## Creld (RE58433p) in Drosophila melanogaster [Q9VPJ0]

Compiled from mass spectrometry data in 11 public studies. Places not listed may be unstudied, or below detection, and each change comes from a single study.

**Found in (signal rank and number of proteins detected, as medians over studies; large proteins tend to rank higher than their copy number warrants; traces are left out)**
* male accessory gland	no. 400 of 1500 (1 study)
* head	no. 2300 of 5300 (3 studies, 1700 to 2500)
* larva	no. 2500 of 5000 (1 study)
* testis	no. 2700 of 5700 (1 study)
* prepupa	no. 3900 of 6900 (1 study)

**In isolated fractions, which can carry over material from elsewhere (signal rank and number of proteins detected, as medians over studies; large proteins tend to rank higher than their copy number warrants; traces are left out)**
* L2-4 cells, membranes	no. 1200 of 3900 (1 study)

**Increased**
* Fl(2)d knockdown vs lacZ control knockdown [Drosophila S2R+ cells]: 2.1× (n=4)

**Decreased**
* P. entomophila infection (16 h) vs uninfected [dissected guts of adult male Drosophila melanogaster]: 1.7× (n=5)
* P. entomophila infection (16 h) vs uninfected [dissected guts of adult female Drosophila melanogaster]: 2.4× (n=5)

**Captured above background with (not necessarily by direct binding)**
* Golgi Mgat2-TurboID vs cytosolic V5-TurboID labeling [NeutrAvidin pull-downs of biotinylated proteins from fat body of Drosophila melanogaster larvae 6 h after wing imaginal disc ablation]: 230× (n=3)
* ER BirA*G3-ER vs cytosolic V5-TurboID labeling [NeutrAvidin pull-downs of biotinylated proteins from fat body of Drosophila melanogaster larvae 6 h after wing imaginal disc ablation]: 210× (n=3)
* Golgi Mgat2-TurboID vs lacZ without TurboID [NeutrAvidin pull-downs of biotinylated proteins from fat body of Drosophila melanogaster larvae 6 h after wing imaginal disc ablation]: 260× (n=3)
* Golgi Mgat2-TurboID vs cytosolic V5-TurboID labeling [NeutrAvidin pull-downs of biotinylated proteins from fat body of Drosophila melanogaster larvae 0 h after wing imaginal disc ablation]: 370× (n=3); this study has 4 more such comparisons
* dSTING-MiniTurbo pull-down vs EGFP control [streptavidin pull-downs of biotinylated proteins from Drosophila S2 cells]: 49× (n=6)